TG 58:1

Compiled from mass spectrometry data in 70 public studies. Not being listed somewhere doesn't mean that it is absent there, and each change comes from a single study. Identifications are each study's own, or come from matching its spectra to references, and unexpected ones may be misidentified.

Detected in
* blood plasma (Homo sapiens) | 11 studies
* blood serum (Homo sapiens) | 6 studies
* liver (Mus musculus) | 4 studies
* blood plasma (Rattus norvegicus) | 4 studies
* sciatic nerve (Mus musculus) | 3 studies
* blood plasma (Mus musculus) | 3 studies
* cerebral cortex (Mus musculus) | 3 studies
* subcutaneous adipose tissue (Homo sapiens) | 2 studies
* peritoneal macrophages (Mus musculus) | 2 studies
* bone marrow-derived macrophages (Mus musculus) | 2 studies
* retina (Mus musculus) | 2 studies
* basal ganglia (Mus musculus) | 2 studies
* cerebellum (Mus musculus) | 2 studies
* hippocampus (Mus musculus) | 2 studies
* hypothalamus (Mus musculus) | 2 studies
* medulla (Mus musculus) | 2 studies
* midbrain (Mus musculus) | 2 studies
* olfactory bulb (Mus musculus) | 2 studies
* pons (Mus musculus) | 2 studies
* thalamus (Mus musculus) | 2 studies
* lung airways (Mus musculus) | 2 studies
* eggs (Aedes albopictus) | 1 study
* blood plasma (Bos taurus) | 1 study
* uterine flush (Bos taurus) | 1 study
* follicular fluid (Bos taurus) | 1 study
* duodenum (Canis lupus familiaris) | 1 study
* ileum (Canis lupus familiaris) | 1 study
* visceral adipose tissue (Homo sapiens) | 1 study
* adipocytes (Homo sapiens) | 1 study
* urine (Homo sapiens) | 1 study
* Huh7 cells (Homo sapiens) | 1 study
* GSC 8-11 cells (Homo sapiens) | 1 study
* pancreatic cyst fluid (Homo sapiens) | 1 study
* K562 cells (Homo sapiens) | 1 study
* BT-549 cells (Homo sapiens) | 1 study
* prostate (Homo sapiens) | 1 study
* 22Rv1 cells (Homo sapiens) | 1 study
* hepatocytes (Homo sapiens) | 1 study
* HCT116 cells (Homo sapiens) | 1 study
* intestinal lumen (Homo sapiens) | 1 study
* stool (Homo sapiens) | 1 study
* HEK293T cells (Homo sapiens) | 1 study
* Hep3B cells (Homo sapiens) | 1 study
* juvenile whole animal (Metacarcinus magister) | 1 study
* cecal contents (Mus musculus) | 1 study
* proximal small intestine (Mus musculus) | 1 study
* distal small intestine (Mus musculus) | 1 study
* gastric antrum (Mus musculus) | 1 study
* gastric corpus (Mus musculus) | 1 study
* dorsal root ganglion (Mus musculus) | 1 study
* macrophages (Mus musculus) | 1 study
* epididymal adipose tissue (Mus musculus) | 1 study
* skeletal muscle (Mus musculus) | 1 study
* kidney (Mus musculus) | 1 study
* blood serum (Mus musculus) | 1 study
* blood serum (Mus musculus with Toxoplasma gondii) | 1 study
* heart (Mus musculus) | 1 study
* MC38 tumor (Mus musculus) | 1 study
* visceral adipose tissue (Mus musculus) | 1 study
* feces (Mus musculus) | 1 study
* supraspinatus muscle (Rattus norvegicus) | 1 study
* distal colon (Rattus norvegicus) | 1 study
* colon (Rattus norvegicus) | 1 study
* intestinal neoplasm (Rattus norvegicus) | 1 study
* blood serum (Rattus norvegicus) | 1 study
* hippocampus (Rattus norvegicus) | 1 study
* gastrocnemius muscle (Rattus norvegicus) | 1 study
* heart (Rattus norvegicus) | 1 study
* kidney (Rattus norvegicus) | 1 study
* liver (Rattus norvegicus) | 1 study
* feces (microbial community with Homo sapiens) | 1 study

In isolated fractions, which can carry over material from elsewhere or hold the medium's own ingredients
* culture medium (Homo sapiens) | 1 study
* gastric antrum, isolated glands (Mus musculus) | 1 study
* gastric corpus, isolated glands (Mus musculus) | 1 study

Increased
* 2 h after GLA-rich meal vs fasting baseline [blood plasma of healthy adults in a meal-challenge crossover study]: 3.5x (n=22)
* 2 h after control fat meal vs fasting baseline [blood plasma of healthy adults in a meal-challenge crossover study]: 4.6x (n=20)
* 2 h vs 0 h after a control-fat meal [blood plasma of healthy adult volunteers]: 4x (n=20)
* 4 h vs 0 h after a control-fat meal [blood plasma of healthy adult volunteers]: 2.8x (n=20)
* 2 h vs 0 h after a gamma-linolenic acid (borage oil) meal [blood plasma of healthy adult volunteers]: 3.2x (n=22)
* 4 h vs 0 h after a gamma-linolenic acid (borage oil) meal [blood plasma of healthy adult volunteers]: 2.4x (n=22)
* 2 h after control fat meal vs before the meal [blood plasma of healthy adults]: 2.3x (n=20)
* 2 h after GLA-rich borage oil meal vs before the meal [blood plasma of healthy adults]: 1.8x (n=22)
* 2 h vs 0 h after control fat meal [blood plasma of healthy adults]: 3.6x (n=20)
* 4 h vs 0 h after control fat meal [blood plasma of healthy adults]: 2.8x (n=20)
* 2 h vs 0 h after gamma-linolenic acid fat meal [blood plasma of healthy adults]: 6.8x (n=22)
* 4 h vs 0 h after gamma-linolenic acid fat meal [blood plasma of healthy adults]: 4.9x (n=22)
* 2 h vs 0 h after control fat meal [blood plasma of healthy adult humans]: 7.8x (n=20)
* 4 h vs 0 h after control fat meal [blood plasma of healthy adult humans]: 5.2x (n=20)
* 2 h vs 0 h after gamma-linolenic acid fat meal [blood plasma of healthy adult humans]: 5.6x (n=22)
* 4 h vs 0 h after gamma-linolenic acid fat meal [blood plasma of healthy adult humans]: 3x (n=22)
* 4 h after control fat meal vs before the meal [blood plasma of healthy adults]: 4.4x (n=20)
* 2 h after GLA-rich borage oil meal vs before the meal [blood plasma of healthy adults]: 4.8x (n=22)
* 4 h after GLA-rich borage oil meal vs before the meal [blood plasma of healthy adults]: 3.2x (n=22)
* 4 h after control fat meal vs before the meal [blood plasma of healthy adults]: 2.2x (n=20)
* after meal vs before meal, control low-fat diet [blood plasma of rats fed a low-fat control diet]: 2.3x (n=10)
* after meal vs before meal, high-fat diet [blood plasma of rats fed a high-fat diet]: 1.7x (n=10)
* outer layer of 3D spheroid vs 2D monolayer [human HCT 116 colon carcinoma cells]: 4.8x (n=4)
* fatty acid-enriched medium vs untreated [cultured primary human hepatocytes]: 3x (n=4)
* prostate cancer vs adjacent benign tissue [prostate tissue from prostate cancer patients]: 2.4x (n=48)
* db/db diabetic vs db/m control [sciatic nerve of mice]: 1.7x (n=10)
* 60 days after rotator cuff tear vs before tear [left supraspinatus muscle of rats]: 18x (n=5)

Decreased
* 1 month vs baseline on the Ornish diet [plasma of obese postmenopausal breast cancer survivors on the Ornish diet weight-loss program]: 2x (n=10)
* high-fat diet vs control diet, at 16 weeks [blood plasma of male C57BL/6 mice]: 2.1x (n=10)
* myriocin vs no myriocin, both on trans-unsaturated high-fat diet [blood plasma of Ldlr-/- mice fed a high-fat diet enriched in trans unsaturated fatty acids]: 2x (n=10)
* repeated closed-head impacts vs sham, 4 h after [serum of adult male and female Sprague-Dawley rats]: 2.9x (n=11)
* eleostearic acid (25 µM, 8 h) vs vehicle, both with non-targeting siRNA [human BT-549 breast cancer cells]: 2.2x (n=3)
* eleostearic acid (25 µM, 8 h) vs vehicle, both with ACSL1 siRNA [human BT-549 breast cancer cells]: 2x (n=3)

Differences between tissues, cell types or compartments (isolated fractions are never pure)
* bone marrow-derived macrophages vs resident peritoneal macrophages [Mus musculus]: 1.8x higher (n=6)